# CSRP1 Cysteine and glycine rich protein 1, Canis lupus

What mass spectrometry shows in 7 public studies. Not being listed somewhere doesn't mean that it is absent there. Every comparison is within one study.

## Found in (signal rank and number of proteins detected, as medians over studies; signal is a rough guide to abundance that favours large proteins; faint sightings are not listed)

• endothelial colony-forming cells — #350 of 7200 (1 study)
• mammary gland stroma — #110 of 160 (1 study)
• cerebrospinal fluid — #580 of 1000 (1 study)
• MDCK cells (Canis lupus familiaris with Influenza A virus) — #840 of 1300 (1 study)

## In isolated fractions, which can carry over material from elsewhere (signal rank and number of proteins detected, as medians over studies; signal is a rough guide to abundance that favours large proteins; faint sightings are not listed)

• adipose-derived mesenchymal stem cells, culture medium — #230 of 770 (1 study)

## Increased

• cancer-associated stroma vs matched normal stroma [laser-capture microdissected stroma of canine simple mammary carcinoma tissue]: 1.8× (n=14)

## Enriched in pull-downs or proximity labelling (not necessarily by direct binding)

• claudin 7 pull-down vs GFP alone [anti-GFP pull-downs from MDCK-C7 cells expressing tagged human claudins or GFP]: 2.9× (n=4)
• Pals1-APEX2-EGFP with H2O2 (0 min) vs no-peroxide control [streptavidin pull-downs of APEX2 proximity-labelled proteins from MDCK-II cells]: quantified only in Pals1 0 min (n=3)